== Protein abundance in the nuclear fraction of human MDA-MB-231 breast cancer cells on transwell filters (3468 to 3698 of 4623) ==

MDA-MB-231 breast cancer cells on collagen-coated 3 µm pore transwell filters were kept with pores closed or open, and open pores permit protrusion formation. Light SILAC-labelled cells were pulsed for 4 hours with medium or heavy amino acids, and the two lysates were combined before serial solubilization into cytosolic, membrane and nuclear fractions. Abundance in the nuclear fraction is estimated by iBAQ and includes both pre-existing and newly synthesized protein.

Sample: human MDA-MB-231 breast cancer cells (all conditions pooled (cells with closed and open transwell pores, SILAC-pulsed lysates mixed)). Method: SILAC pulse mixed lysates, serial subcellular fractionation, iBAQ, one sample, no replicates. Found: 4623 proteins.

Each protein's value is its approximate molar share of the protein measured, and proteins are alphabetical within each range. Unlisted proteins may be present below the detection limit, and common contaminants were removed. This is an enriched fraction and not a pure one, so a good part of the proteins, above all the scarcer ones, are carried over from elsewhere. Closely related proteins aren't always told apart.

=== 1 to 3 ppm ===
• ACADM
• AFAP1L2
• AFG2B
• AGAP3
• AHDC1
• AKAP1
• AKAP10
• ALDH2
• ALG2
• ANAPC2
• ANTXR2
• AP1B1
• AP4M1
• APP
• ARL6IP4
• ARMC10
• ARPC1A
• ASAP2
• ATAD2
• ATAT1
• ATF7IP
• BCAM
• BCL9L
• BCR
• BIRC2/BIRC3
• BRD9
• C17orf75
• CACUL1
• CASP7
• CCDC51
• CCDC71
• CCDC97
• CCZ1/CCZ1B
• CDC37L1
• CDC42BPA
• CDC42EP1
• CDC42EP3
• CDH11
• CENPF
• CEP250
• CERT1
• CETN3
• CHKA
• CHST14
• CLPP
• CNPY2
• COG1
• COG3
• COG7
• COQ8A
• CORO2B
• CRLF3
• CSNK1G1
• CWC22
• DCAF1
• DEGS1
• DERA
• DFFA
• DGCR8
• DTX2
• EHHADH
• EIF4G3
• EMC3
• EMSY
• EPS15
• EVPL
• FCHSD1
• FMNL3
• FNDC3A
• FRMD8
• GALE
• GCA
• GLRX5
• GMEB2
• GNAI1
• GNL1
• GOLGA4
• GOLM2
• GORAB
• GPALPP1
• GPATCH1
• GRAMD2B
• GRK2/GRK3
• GTF2E1
• GTF3C2
• GTF3C5
• GTPBP1
• GTPBP2
• GTPBP6
• GTSE1
• HDAC6
• HDHD5
• HEATR3
• HEATR6
• HECTD3
• HIKESHI
• HPS6
• HS1BP3
• HSF1
• HSP90AB4P
• IAH1
• INO80C
• JARID2
• KANK2
• KLHL7
• LAMC1
• LARS2
• LCOR
• LENG1
• LIG1
• LIMD1
• LIN37
• LRIF1
• LRRC20
• MACO1
• MAGI1
• MAN2A1
• MARK2
• MCCC2
• MCRIP1
• MED23
• METTL3
• MIA3
• MIEN1
• MMUT
• MRM1
• MRPL24
• MRPL3
• MRPL41
• MRPS16
• MTCL2
• MTIF2
• MTOR
• NAGK
• NEMF
• NGLY1
• NOTCH2
• ORC1
• OXA1L
• P4HA2
• PAPSS1
• PARD3
• PCYOX1
• PDCD4
• PDPK1
• PDXK
• PFKL
• PGM3
• PHAX
• PHPT1
• PIAS2/PIAS1
• PIK3R2
• PLEKHA5
• PMM2
• POLR3C
• PPID
• PRKD2
• PRXL2A
• PSMG1
• PTP4A1/PTP4A2
• PTPRA
• PTPRJ
• PTX3
• QSOX1
• RAMAC
• RBM12B
• RDH13
• REPIN1
• RETREG3
• RIGI
• RIOK1
• RIOK2
• RNF149
• RRAD
• RRAS
• RREB1
• RSRC2
• RTF1
• RTN3
• SCO2
• SDHB
• SENP1
• SHMT1
• SIPA1
• SKA1
• SLC30A6
• SMARCD3
• SMG8
• SPINDOC
• SPIRE1
• SPRY2
• SPRY4
• STAT2
• STAU2
• STK32C
• STK4
• STRN3
• STRN4
• STX10
• SYNPO
• TACC1
• TAF9
• TANC2
• TBC1D10B
• TBC1D17
• TCP11L1
• TEFM
• TEPSIN
• TLK1
• TMCO6
• TOMM22
• TONSL
• TRAPPC3
• TRIM16
• TRRAP
• TSC2
• TSC22D1
• TTI2
• TUBB3
• URB2
• USP19
• USP47
• VIPAS39
• VPS33B
• WASHC2A
• WASHC4
• WIPF2
• YAP1
• ZC3H7A
• ZNF451
• ZNF579